Metabolites of human MDA-MB-468 breast cancer cells grown in standard methionine medium

MDA-MB-468 is a triple-negative human breast cancer cell line. Like most cancer lines, it cannot proliferate when the methionine in its medium is replaced by homocysteine, its direct precursor, a trait called methionine dependence. These cells were grown in ordinary methionine-containing medium and extracted for gas chromatography–mass spectrometry of primary metabolites.

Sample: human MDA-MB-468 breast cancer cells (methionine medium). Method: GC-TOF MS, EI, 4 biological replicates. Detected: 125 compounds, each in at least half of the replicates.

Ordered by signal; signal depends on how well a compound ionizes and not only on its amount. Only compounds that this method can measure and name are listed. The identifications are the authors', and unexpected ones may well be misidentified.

1. Glycine
2. Glutamic acid
3. myo-Inositol
4. Pyrophosphate
5. Lactic acid
6. Pyroglutamic acid
7. Glutamine
8. Alanine
9. Cholesterol
10. Serine
11. Threonine
12. Isoleucine
13. Stearic acid
14. CMP
15. Proline
16. Tyrosine
17. Valine
18. Malic acid
19. AMP
20. Glycerol 3-phosphate
21. Fumaric acid
22. Leucine
23. Aspartic acid
24. GABA
25. Pantothenic acid
26. Phenylalanine
27. Citric acid
28. Hypoxanthine
29. Uracil
30. Lysine
31. 2,5-Dihydroxypyrazine
32. Tryptophan
33. Asparagine
34. Palmitic acid
35. 2-Hydroxyglutaric acid
36. Aminomalonic acid
37. Benzoic acid
38. Inosine
39. Urea
40. Succinic acid
41. Pyruvic acid
42. 3-Phosphoglyceric acid
43. Sorbitol
44. Oxalic acid
45. Putrescine
46. Glucose 1-phosphate
47. UDP-glucuronic acid
48. Lauric acid
49. UDP-N-acetylglucosamine
50. Inositol 4-phosphate
51. Uridine monophosphate or Uridine 5'-monophosphate
52. Pelargonic acid
53. Adenine
54. Methionine
55. 2-Oxoglutaric acid
56. Histidine
57. Ethanolamine
58. Glycerol 3-galactoside
59. beta-Alanine
60. Glucose
61. Nicotinamide
62. Adenosine
63. Cysteine
64. 5'-Methylthioadenosine
65. Arachidic acid
66. N-Acetylaspartic acid
67. 2-Ketoisocaproic acid
68. 2-Deoxyerythritol
69. MG 18:1
70. Inosine monophosphate
71. Cysteinylglycine
72. Pentadecanoic acid
73. Fructose 1-phosphate
74. 2,3-Butanediol
75. Heptadecanoic acid or Methylhexadecanoic acid
76. Homoserine
77. Isothreonic acid
78. 7alpha-Hydroxycholesterol
79. Guanine
80. 5-Aminovaleric acid
81. Palmitoleic acid
82. Myristic acid
83. Creatinine
84. MG 16:0
85. Lactamide
86. Isocitric acid
87. Maltotriose
88. Guanosine
89. Glycolic acid
90. Salicylic acid
91. Fructose 1,6-bisphosphate
92. Thymine
93. CDP
94. Fructose 6-phosphate
95. Capric acid
96. Adipic acid
97. Behenic acid
98. Spermidine
99. Glycerol 2-phosphate
100. Uridine
101. Elaidic acid or Oleic acid
102. Aconitic acid
103. Galacturonic acid
104. Taurine
105. Ribitol
106. Erythritol
107. Maltose
108. Xylulose
109. Enolpyruvic acid or Enolpyruvate
110. Cytosine
111. Glyceric acid
112. Hydroxycarbamate or Hydroxycarbamic acid
113. 2-Aminoadipic acid
114. Thymidine monophosphate
115. N-Acetylgalactosamine
116. Fructose
117. 5b-Cholestanol
118. Ribulose 5-phosphate
119. N-Acetylmannosamine
120. gamma-Glutamylvaline
121. Phenylethylamine
122. 1-Hexadecanol
123. Glucose 6-phosphate
124. Idonic acid
125. Galactose 6-phosphate

Glycine, glutamic acid, myo-inositol, pyrophosphate, lactic acid, pyroglutamic acid, glutamine and alanine lead the list, which is typical of cultured cell extracts. Peak areas after derivatization differ in response from compound to compound, so the order is only a rough guide to relative amounts.